**STAT2 Signal transducer and activator of transcription in Bos taurus**

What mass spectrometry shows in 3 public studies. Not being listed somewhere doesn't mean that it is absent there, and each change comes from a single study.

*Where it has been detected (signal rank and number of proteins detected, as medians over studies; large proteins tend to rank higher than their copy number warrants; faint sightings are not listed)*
* testis	no. 2900 of 4400 (1 study)
* kidney	no. 3300 of 5200 (1 study)

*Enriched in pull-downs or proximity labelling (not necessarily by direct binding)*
* immunoprecipitates from bovine testis; anti-alpha4s pull-down vs OX8 control antibody pull-down: 8.8-fold (n=4)